## Phosphate

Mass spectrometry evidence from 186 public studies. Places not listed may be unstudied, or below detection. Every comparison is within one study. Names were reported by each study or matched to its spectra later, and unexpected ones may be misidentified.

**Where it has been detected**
- blood plasma (Homo sapiens) [28 studies]
- blood serum (Mus musculus) [15 studies]
- blood serum (Homo sapiens) [10 studies]
- liver (Mus musculus) [9 studies]
- blood plasma (Mus musculus) [8 studies]
- urine (Homo sapiens) [5 studies]
- lung (Mus musculus) [5 studies]
- heart (Mus musculus) [5 studies]
- cultured cells (Escherichia coli) [4 studies]
- cerebrospinal fluid (Homo sapiens) [4 studies]
- bone marrow-derived macrophages (Mus musculus) [4 studies]
- saliva (Homo sapiens) [3 studies]
- red blood cells (Homo sapiens) [3 studies]
- feces (Homo sapiens) [3 studies]
- brain (Mus musculus) [3 studies]
- kidney (Mus musculus) [3 studies]
- cecal contents (Mus musculus) [3 studies]
- feces (Mus musculus) [3 studies]
- cultured cells (Saccharomyces cerevisiae) [3 studies]
- uterine fluid (Bos taurus) [2 studies]
- skeletal muscle (Bos taurus) [2 studies]
- breast milk (Homo sapiens) [2 studies]
- liver (Homo sapiens) [2 studies]
- platelets (Homo sapiens) [2 studies]
- A375 cells (Homo sapiens) [2 studies]
- CD8+ T cells (Mus musculus) [2 studies]
- peritoneal macrophages (Mus musculus) [2 studies]
- red blood cells (Mus musculus) [2 studies]
- spleen (Mus musculus) [2 studies]
- colon contents (Mus musculus) [2 studies]
- liver (Rattus norvegicus) [2 studies]
- right ventricle (Rattus norvegicus) [2 studies]
- cultured cells (Salmonella enterica) [2 studies]
- cultured cells (Acinetobacter johnsonii) [1 study]
- cultured cells (Acinetobacter radioresistens) [1 study]
- edible part (Allium cepa) [1 study]
- edible part (Allium sativum) [1 study]
- whole animal (Aphaenogaster picea) [1 study]
- shoot (Arabidopsis thaliana) [1 study]
- inflorescence (Arabidopsis thaliana) [1 study]
- leaf (Arabidopsis thaliana) [1 study]
- root (Arabidopsis thaliana) [1 study]
- cultured cells (Auxenochlorella protothecoides) [1 study]
- edible part (Beta vulgaris) [1 study]
- blood serum (Bos indicus) [1 study]
- blood plasma (Bos taurus) [1 study]
- leaf (Brassica nigra) [1 study]
- duodenum (Canis lupus familiaris) [1 study]
- ileum (Canis lupus familiaris) [1 study]
- MDCK cells (Canis lupus familiaris) [1 study]
- edible part (Capsicum annuum) [1 study]
- edible part (Cicer arietinum) [1 study]
- root (Cynodon transvaalensis with Belonolaimus longicaudatus) [1 study]
- edible part (Daucus carota) [1 study]
- whole body (Drosophila melanogaster) [1 study]
- head (Drosophila melanogaster) [1 study]
- feces (Felis catus) [1 study]
- edible part (Fragaria x ananassa) [1 study]
- fruit (Fragaria x ananassa) [1 study]
- edible part (Glycine max) [1 study]
- cultured cells (Haemophilus influenzae) [1 study]
- pancreas (Homo sapiens) [1 study]
- breast (Homo sapiens) [1 study]
- scalp (Homo sapiens) [1 study]
- HT-29 cells (Homo sapiens) [1 study]
- PC-3 cells (Homo sapiens) [1 study]
- K562 cells (Homo sapiens) [1 study]
- blood serum (Homo sapiens with Plasmodium falciparum) [1 study]
- NCI/ADR-RES cells (Homo sapiens) [1 study]
- hPSC-derived Schwann cells (Homo sapiens) [1 study]
- fallopian tube epithelial cells (Homo sapiens) [1 study]
- ovarian cancer cells (Homo sapiens) [1 study]
- UOK262 cells (Homo sapiens) [1 study]
- cerebellum (Homo sapiens) [1 study]
- inferior temporal gyrus (Homo sapiens) [1 study]
- prostate tumor xenograft (Homo sapiens with Mus musculus) [1 study]
- rectal tumor (Homo sapiens) [1 study]
- CD8 CAR-T cells (Homo sapiens) [1 study]
- MDA-MB-453 cells (Homo sapiens) [1 study]
- HEK293 cells (Homo sapiens) [1 study]
- blood (Homo sapiens) [1 study]
- A375-VR cells (Homo sapiens) [1 study]
- SEM cells (Homo sapiens) [1 study]
- embryo (Hordeum vulgare) [1 study]
- edible part (Lactuca sativa) [1 study]
- leaf (Lactuca sativa) [1 study]
- seed (Lens culinaris) [1 study]
- edible part (Malus domestica) [1 study]
- fruit (Malus domestica) [1 study]
- pupa (Megachile rotundata) [1 study]
- juvenile (Metacarcinus magister) [1 study]
- blood plasma (Mirounga angustirostris) [1 study]
- cultured cells (Mortierella alpina) [1 study]
- hindbrain (Mus musculus) [1 study]
- cecal contents (Mus musculus with Clostridioides difficile) [1 study]
- blood serum (Mus musculus with Pseudomonas aeruginosa) [1 study]
- blood (Mus musculus) [1 study]
- cecal contents (Mus musculus with Bacteroides thetaiotaomicron with Clostridium sporogenes with Escherichia coli) [1 study]
- cecal contents (Mus musculus with Bacteroides thetaiotaomicron with Clostridium sporogenes with Escherichia coli with Clostridioides difficile) [1 study]
- skeletal muscle (Mus musculus) [1 study]
- blood plasma (Mus musculus with Plasmodium chabaudi) [1 study]
- macrophages (Mus musculus with Homo sapiens) [1 study]
- peritoneal macrophages (Mus musculus with Homo sapiens) [1 study]
- duodenum (Mus musculus) [1 study]
- colon (Mus musculus) [1 study]
- skeletal muscle (tibialis anterior) (Mus musculus) [1 study]
- skeletal muscle (upper arm) (Mus musculus) [1 study]
- cecum (Mus musculus with Escherichia coli) [1 study]
- cecum (Mus musculus) [1 study]
- spleen B cells (Mus musculus) [1 study]
- blood CD8+ T cells (Mus musculus) [1 study]
- spleen and lymph node CD8+ T cells (Mus musculus) [1 study]
- peripheral blood mononuclear cells (Mus musculus) [1 study]
- spleen macrophages (Mus musculus) [1 study]
- liver macrophages (Mus musculus) [1 study]
- cultured kidney cells (Mus musculus) [1 study]
- fetal brain (Mus musculus) [1 study]
- fetal heart (Mus musculus) [1 study]
- fetal liver (Mus musculus) [1 study]
- placenta (Mus musculus) [1 study]
- colon mucosa (Mus musculus) [1 study]
- CAR-T cells (Mus musculus) [1 study]
- CD8 CAR-T cells (Mus musculus) [1 study]
- stomach contents (Mus musculus) [1 study]
- proximal small intestine contents (Mus musculus) [1 study]
- mid small intestine contents (Mus musculus) [1 study]
- bronchoalveolar lavage fluid (Mus musculus) [1 study]
- bone marrow-derived macrophages (Mus musculus with Escherichia coli) [1 study]
- edible part (Musa acuminata) [1 study]
- leaf (Nicotiana tabacum) [1 study]
- leaf (Nicotiana tabacum with Cucumber mosaic virus) [1 study]
- edible part (Ocimum basilicum) [1 study]
- leaf (Ocimum basilicum) [1 study]
- caryopsis (Oryza sativa) [1 study]
- grain (Oryza sativa) [1 study]
- rumen fluid (Ovis aries) [1 study]
- edible part (Phaseolus vulgaris) [1 study]
- fruit (Phoenix dactylifera) [1 study]
- edible part (Prunus persica) [1 study]
- edible part (Pyrus communis) [1 study]
- duodenum (Rattus norvegicus) [1 study]
- ileum (Rattus norvegicus) [1 study]
- placenta (Rattus norvegicus) [1 study]
- brain (Rattus norvegicus) [1 study]
- heart (Rattus norvegicus) [1 study]
- blood serum (Rattus norvegicus) [1 study]
- hippocampus (Rattus norvegicus) [1 study]
- esophageal epithelium (Rattus norvegicus) [1 study]
- blood plasma (Rattus norvegicus) [1 study]
- edible part (Solanum lycopersicum) [1 study]
- fruit (Solanum lycopersicum) [1 study]
- edible part (Solanum tuberosum) [1 study]
- edible part (Spinacia oleracea) [1 study]
- cultured cells (Streptococcus gordonii) [1 study]
- cultured cells (Streptococcus mutans) [1 study]
- cultured cells (Streptococcus oralis) [1 study]
- feces (Sus scrofa) [1 study]
- feces (Sus scrofa with Escherichia coli) [1 study]
- blood plasma (Sus scrofa) [1 study]
- flag leaf (Triticum aestivum) [1 study]
- cultured cells (Trypanosoma brucei brucei) [1 study]
- seed (Vigna unguiculata) [1 study]
- edible part (Zea mays) [1 study]
- leaf (Zea mays) [1 study]
- kernel (Zea mays) [1 study]
- feces (microbial community with Canis lupus familiaris) [1 study]
- feces (microbial community with Mus musculus) [1 study]
- feces (microbial community with Homo sapiens) [1 study]

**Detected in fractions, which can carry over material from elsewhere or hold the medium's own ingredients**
- cultured cells, culture medium (Acinetobacter johnsonii) [1 study]
- cultured cells, culture medium (Acinetobacter radioresistens) [1 study]
- cultured cells, ethyl acetate extract of culture broth (Escherichia coli) [1 study]
- cultured cells, culture medium (Escherichia coli) [1 study]
- breast milk, fat fraction (Homo sapiens) [1 study]
- breast milk, skim fraction (Homo sapiens) [1 study]
- culture medium (Homo sapiens) [1 study]

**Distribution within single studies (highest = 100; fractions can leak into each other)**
- Canis lupus familiaris: duodenum 100, ileum 64, colon 1, rectum 1

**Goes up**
- plasma of male Yorkshire swine; DCBI injury and hemorrhagic shock vs sham, 0 min after end of shock: 1.6x (n=5)
- serum of 15-month-old male mice; 16 h fast vs fed, wild type: 1.5x (n=6)
- serum of 15-month-old male mice; 16 h fast vs fed, SIRT6 overexpression: 2x (n=6)
- serum of 15-month-old male mice; 4 h fast vs fed, SIRT6 overexpression: 1.6x (n=6)
- serum of adult male C57BL/6J mice; offspring high-fat diet vs control diet, mothers on control diet: 1.8x (n=7)
- serum of patients tested for SARS-CoV-2; mild COVID-19 vs SARS-CoV-2 negative: 1.9x (n=17)
- serum of patients tested for SARS-CoV-2; moderate COVID-19 vs SARS-CoV-2 negative: 1.7x (n=15)
- serum of patients tested for SARS-CoV-2; severe COVID-19 vs SARS-CoV-2 negative: 1.7x (n=15)
- serum of adult mice; lung epithelial KrasG12D induction vs wild type, both given tamoxifen: 1.6x (n=5)
- cecal content of cefoperazone-treated adult C57BL/6 mice; 30 h after C. difficile challenge vs before challenge: 2.1x (n=7)
- human NCI/ADR-RES cancer cells; MITOx30 (25 µM, 12 h) vs vehicle: 1.7x (n=4)
- red blood cells of mice; 8 Gy irradiation vs not irradiated, after saline infusion: 2x (n=4)
- red blood cells of mice; 9 Gy irradiation vs not irradiated, after saline infusion: 2x (n=4)
- red blood cells of mice; 10 Gy irradiation vs not irradiated, after saline infusion: 1.9x (n=4)
- red blood cells of mice; 11 Gy irradiation vs not irradiated, after saline infusion: 2x (n=4); this study has 5 more such comparisons
- seeds of cowpea (Vigna unguiculata); germinated 24 h (30 °C, 6 h light, 110% water) vs soaked 5 h: 2.3x (n=3)
- seeds of cowpea (Vigna unguiculata); 35 °C vs 25 °C germination, both dark and 80% water: 2.5x (n=3)
- seeds of cowpea (Vigna unguiculata); 35 °C vs 25 °C germination, both 12 h light and 140% water: 1.6x (n=3)

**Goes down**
- serum of male C57BL/6 STAM-model mice at 7 weeks of age; STZ plus high-fat diet (STAM) vs control at 7 weeks of age: 1.8x (n=5)
- cecal contents of gnotobiotic Swiss Webster mice colonized with B. thetaiotaomicron, C. sporogenes and E. coli; wild-type vs toxin-deficient C. difficile R20291 infection: 2.3x (n=5)
- luminal contents of the distal small intestine of C57BL/6 mice; amoxicillin vs vehicle: 5x (n=6)
- feces of weaned piglets; day 6 vs day -1 in sham-dosed controls: 6.4x (n=4)
- stool of mice; 9 Gy irradiation vs not irradiated, both after saline infusion: 14x (n=4)
- stool of mice; 11 Gy irradiation vs not irradiated, both after saline infusion: 25x (n=4)
- stool of mice; 7 Gy irradiation vs not irradiated, both after iron dextran infusion: 5.3x (n=5)
- stool of mice; 8 Gy irradiation vs not irradiated, both after iron dextran infusion: 5.2x (n=5)
- stool of mice; 10 Gy irradiation vs not irradiated, both after iron dextran infusion: 5.6x (n=5)
- liver of adult mice; iron dextran infusion vs saline infusion, without irradiation: 1.5x (n=4)
- seeds of cowpea (Vigna unguiculata); soaked 5 h vs control (unsoaked) seeds: 1.5x (n=3)
- spleen of mice; 7 Gy irradiation vs not irradiated, both iron-infused: 1.7x (n=5)
- spleen of mice; 8 Gy irradiation vs not irradiated, both iron-infused: 1.6x (n=5)
- spleen of mice; 9 Gy irradiation vs not irradiated, both iron-infused: 1.7x (n=5)

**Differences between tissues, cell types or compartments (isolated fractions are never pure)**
- intestinal contents of healthy adult dogs; colon vs ileum: 49x lower (n=6)
- intestinal contents of healthy adult dogs; ileum vs duodenum: 2x lower (n=6)